# Mus musculus Prpf6 Pre-mRNA-processing factor 6 [Q91YR7] (entries 1 to 177 of 355)

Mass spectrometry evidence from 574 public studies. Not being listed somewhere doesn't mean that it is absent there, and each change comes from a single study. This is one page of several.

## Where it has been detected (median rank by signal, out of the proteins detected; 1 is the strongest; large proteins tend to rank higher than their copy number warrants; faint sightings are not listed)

- activated CD4+ T cells	rank 110 of 4600 (2 studies)
- MH22a cells	rank 240 of 6300 (1 study)
- NSC-34 cells	rank 300 of 6300 (1 study)
- naive CD4+ T cells	rank 220 of 3500 (4 studies, 120 to 910)
- N9 microglia	rank 300 of 6300 (1 study)
- γδT17 cells	rank 330 of 6100 (1 study)
- lymph node T cells	rank 360 of 7000 (1 study)
- spermatogonia	rank 350 of 5900 (2 studies, 170 to 520)
- hepatoma cells	rank 530 of 8600 (1 study)
- naive CD8+ T cells	rank 390 of 4700 (2 studies, 390 to 400)
- B cells	rank 480 of 6000 (3 studies, 290 to 570)
- spermatocytes	rank 520 of 7000 (1 study)
- B16 cells	rank 470 of 5600 (1 study)
- colon epithelium (Mus musculus with Citrobacter rodentium)	rank 520 of 6300 (1 study)
- Th2 cells	rank 570 of 7200 (2 studies, 470 to 660)
- B16-F10 cells	rank 580 of 7400 (1 study)
- pluripotent stem cells	rank 570 of 7000 (1 study)
- embryo head	rank 590 of 7400 (1 study)
- LLC cells	rank 520 of 5500 (1 study)
- spleen B cells	rank 560 of 5900 (2 studies, 520 to 590)
- cortical astrocytes	rank 600 of 6500 (1 study)
- fibroblasts	rank 600 of 6400 (2 studies, 560 to 630)
- E0771 cells	rank 590 of 6000 (1 study)
- ML-1 cells	rank 630 of 7000 (1 study)
- T-cell blasts	rank 490 of 4100 (1 study)
- inhibitory forebrain neurons	rank 480 of 3800 (1 study)
- blood progenitor cells	rank 730 of 8300 (1 study)
- induced regulatory T cells	rank 500 of 3800 (1 study)
- MEF cells	rank 590 of 5100 (1 study)
- KP-1 cells	rank 510 of 3600 (1 study)
- retinal progenitor cells	rank 620 of 4700 (1 study)
- forebrain	rank 800 of 7600 (1 study)
- activated splenocytes	rank 660 of 5000 (1 study)
- posterior presomitic mesoderm	rank 810 of 7400 (1 study)
- cortical neurons (Mus musculus with West Nile virus)	rank 670 of 4800 (1 study)
- anterior presomitic mesoderm	rank 860 of 7500 (1 study)
- activated B cells	rank 870 of 7800 (2 studies, 870 to 880)
- somites	rank 860 of 7500 (1 study)
- leukemia stem cells	rank 790 of 6100 (2 studies, 230 to 1300)
- kidney medullary cells	rank 660 of 4200 (1 study)
- Y1 cells	rank 610 of 3400 (1 study)
- neocortex	rank 780 of 5100 (1 study)
- spinal cord neural stem cells	rank 800 of 5400 (1 study)
- T cells	rank 790 of 5100 (4 studies, 480 to 1200)
- glomeruli	rank 1100 of 9700 (1 study)
- muscle satellite cells	rank 580 of 2700 (1 study)
- spinal cord stem cell cultures	rank 790 of 4900 (1 study)
- forebrain excitatory neurons	rank 780 of 4700 (1 study)
- MutuDC cells	rank 920 of 6400 (1 study)
- head	rank 870 of 5800 (1 study)
- CD8+ T cells	rank 940 of 6500 (14 studies, middle half 740 to 1200)
- preMegE bone marrow progenitors	rank 770 of 4200 (1 study)
- iKras PDAC cells	rank 860 of 5100 (1 study)
- cytotoxic T cells	rank 990 of 6600 (5 studies, 860 to 1100)
- CD4+ T cells	rank 1000 of 6600 (8 studies, middle half 760 to 1300)
- Th17 cells	rank 840 of 4600 (2 studies, 270 to 1400)
- preCFU-E bone marrow progenitors	rank 830 of 4400 (1 study)
- round spermatids	rank 990 of 6100 (2 studies, 620 to 1400)
- alveolar type 2 cells	rank 780 of 3700 (1 study)
- embryonic stem cells	rank 900 of 5000 (25 studies, middle half 770 to 1100)
- lung fibroblasts	rank 1100 of 7100 (1 study)
- Neuro-2a cells	rank 1100 of 6900 (3 studies, 960 to 1300)
- diaphragm	rank 1000 of 6100 (1 study)
- mIMCD-3 cells	rank 940 of 5100 (2 studies, 570 to 1300)
- gastruloids	rank 940 of 5000 (1 study)
- lung adenocarcinoma cells	rank 1000 of 5500 (1 study)
- podocytes	rank 1000 of 5500 (2 studies, 850 to 1200)
- bone marrow pro/pre-B cells	rank 880 of 4200 (1 study)
- liver sinusoidal endothelial cells	rank 1100 of 6500 (1 study)
- muscle stem cells	rank 1100 of 5900 (2 studies, 990 to 1100)
- J774A.1 cells	rank 1100 of 5900 (1 study)
- Ba/F3 cells	rank 1000 of 4900 (3 studies, 920 to 1400)
- peritoneal exudate cells	rank 1000 of 4700 (1 study)
- KPK cells	rank 880 of 3700 (1 study)
- AML cells	rank 1100 of 5600 (1 study)
- embryo	rank 1100 of 5400 (2 studies, 850 to 1300)
- blood basophils	rank 890 of 3700 (1 study)
- testis	rank 1100 of 5900 (7 studies, 410 to 3100)
- CGR8 cells	rank 1200 of 6000 (1 study)
- immortalized macrophages	rank 880 of 3400 (2 studies, 570 to 1200)
- colon epithelial cells	rank 1000 of 4700 (5 studies, 800 to 1400)
- thymus	rank 1300 of 7900 (2 studies, 1200 to 1500)
- glomerular endothelial cells	rank 960 of 4000 (1 study)
- tail tendon	rank 740 of 2300 (1 study)
- primary myoblasts	rank 1100 of 5000 (2 studies, 580 to 1600)
- neural progenitor cells	rank 1000 of 4600 (2 studies, 820 to 1300)
- marginal zone B cells	rank 1100 of 4900 (1 study)
- splenic marginal zone B cells	rank 1100 of 4900 (1 study)
- astrocytes	rank 1300 of 6800 (2 studies, 920 to 1700)
- neuroblastoma tumor	rank 1400 of 8200 (2 studies, 1200 to 1700)
- cortical neurons	rank 1200 of 5500 (7 studies, 770 to 2000)
- neural retina	rank 1300 of 6200 (2 studies, 1100 to 1400)
- blastocyst	rank 1100 of 4300 (4 studies, 900 to 1200)
- LM3 cells	rank 1200 of 5800 (1 study)
- mini-oocytes	rank 1300 of 6000 (1 study)
- spleen	rank 1400 of 7000 (10 studies, middle half 1100 to 1600)
- skin fibroblasts	rank 1200 of 5400 (1 study)
- ovary	rank 1400 of 6900 (2 studies, 540 to 2200)
- Hoxb8-FL cells	rank 840 of 2600 (1 study)
- hematopoietic progenitor cells	rank 1300 of 6600 (1 study)
- BMA3.1A7 cells	rank 1200 of 5500 (1 study)
- spinal cord macrophages	rank 1500 of 8400 (1 study)
- NIH-3T3 cells	rank 1200 of 4900 (7 studies, 780 to 1800)
- bone marrow inflammatory monocytes	rank 1400 of 6700 (1 study)
- mesangial cells	rank 1000 of 3500 (1 study)
- GT1-7 cells	rank 1100 of 4200 (1 study)
- retina	rank 1100 of 4400 (13 studies, middle half 710 to 1800)
- liver endothelial cells	rank 1100 of 4100 (1 study)
- lung tumor	rank 1200 of 5000 (2 studies, 750 to 1700)
- natural killer cells	rank 1200 of 4600 (2 studies, 770 to 1600)
- cardiac outflow tract	rank 1400 of 6200 (1 study)
- primary neurons	rank 1700 of 9200 (1 study)
- macrophages	rank 1300 of 5500 (2 studies, 940 to 1700)
- lung tumor-derived cells	rank 760 of 1800 (1 study)
- MII oocytes	rank 1300 of 5200 (2 studies, 1100 to 1500)
- kidney glomerulus	rank 1700 of 8800 (1 study)
- splenic CD4+ T cells	rank 750 of 1700 (1 study)
- hepatocytes	rank 1500 of 6600 (3 studies, 540 to 2200)
- pancreatic cancer organoids	rank 1300 of 5100 (1 study)
- cortical thymic epithelial cells	rank 1000 of 2900 (1 study)
- BV-2 cells	rank 1500 of 6100 (4 studies, 1300 to 2200)
- neural stem cells	rank 1100 of 3600 (4 studies, 770 to 1900)
- microglia	rank 1400 of 5600 (10 studies, middle half 1000 to 1800)
- MIN6 cells	rank 1400 of 5600 (2 studies, 960 to 1900)
- C2C12 cells	rank 1500 of 6100 (2 studies, 1400 to 1500)
- oocytes	rank 1100 of 3700 (3 studies, 470 to 1500)
- late 1-cell embryo	rank 1400 of 5200 (2 studies, 1300 to 1500)
- embryonic fibroblasts	rank 1400 of 5000 (25 studies, middle half 920 to 1800)
- cerebral microvessels	rank 940 of 2300 (1 study)
- peritoneal mast cells	rank 1300 of 4700 (1 study)
- colon (Mus musculus with Citrobacter rodentium)	rank 1400 of 4700 (1 study)
- intestinal crypts	rank 1200 of 3800 (2 studies)
- EpH4 cells	rank 840 of 1800 (1 study)
- RAW264.7 cells	rank 1400 of 5300 (3 studies, 1000 to 1500)
- back skin	rank 1200 of 3600 (1 study)
- bone marrow neutrophils	rank 1300 of 4000 (3 studies, 1300 to 1500)
- immortalized bone marrow-derived macrophages	rank 1300 of 4400 (5 studies, 1200 to 1800)
- Pfa1 cells	rank 1300 of 4100 (1 study)
- embryonic cerebral cortex	rank 1600 of 6200 (2 studies, 1000 to 2200)
- preosteoclasts	rank 1500 of 5600 (1 study)
- lineage-negative bone marrow cells	rank 1300 of 4000 (1 study)
- small cell lung cancer cells	rank 1500 of 5700 (1 study)
- bone marrow monocytes	rank 1300 of 4100 (1 study)
- tenocytes	rank 1600 of 6200 (1 study)
- intestinal epithelial cells	rank 1800 of 7300 (1 study)
- lung neutrophils	rank 1300 of 4000 (2 studies, 1100 to 1500)
- Pfa1 embryonic fibroblasts	rank 920 of 1900 (1 study)
- IMG microglial cells	rank 1900 of 7700 (2 studies, 1400 to 2400)
- glomerulus	rank 1600 of 5100 (4 studies, 1300 to 2000)
- cancer-associated fibroblasts	rank 1600 of 5500 (1 study)
- bone marrow-derived macrophages	rank 1700 of 6100 (9 studies, middle half 1200 to 1900)
- CLU177 cells	rank 1400 of 4100 (1 study)
- Hepa 1-6 cells	rank 1900 of 7800 (1 study)
- jejunum	rank 1800 of 6700 (2 studies, 1500 to 2100)
- ileum	rank 1700 of 6100 (1 study)
- thalamus	rank 2100 of 8800 (1 study)
- hepatocellular carcinoma tumor	rank 750 of 1100 (1 study)
- adipose tissue	rank 1800 of 6500 (1 study)
- cortical cultures (Mus musculus with Human alphaherpesvirus 1)	rank 1500 of 4100 (1 study)
- CT26 cells	rank 1100 of 2100 (1 study)
- brain endothelial cells	rank 1500 of 4300 (5 studies, 1300 to 2100)
- bEnd.3 cells	rank 1700 of 5300 (2 studies, 1500 to 2000)
- intestinal organoids	rank 1600 of 4600 (3 studies, 870 to 1700)
- dentate gyrus granule cell layer	rank 1500 of 3700 (1 study)
- splenic red pulp macrophages	rank 1900 of 6400 (1 study)
- pancreatic epithelial cells	rank 1800 of 5400 (1 study)
- proximal colon	rank 1900 of 5900 (1 study)
- pre-B cells	rank 1300 of 3000 (2 studies, 960 to 1700)
- gastric epithelial cells	rank 1600 of 4400 (1 study)
- distal colon	rank 1900 of 6000 (1 study)
- stomach	rank 2200 of 7700 (3 studies, 2100 to 3300)
- pelvis	rank 1900 of 6100 (1 study)
- cortical GFP-negative cells	rank 1600 of 3900 (2 studies, 1200 to 2000)
- forearm bone	rank 2000 of 6400 (1 study)
- C2C12 myotubes	rank 1600 of 3800 (3 studies, 800 to 2100)
- cerebellum	rank 2000 of 6000 (6 studies, 1300 to 2700)
- bone marrow	rank 1700 of 4400 (4 studies, 1400 to 1900)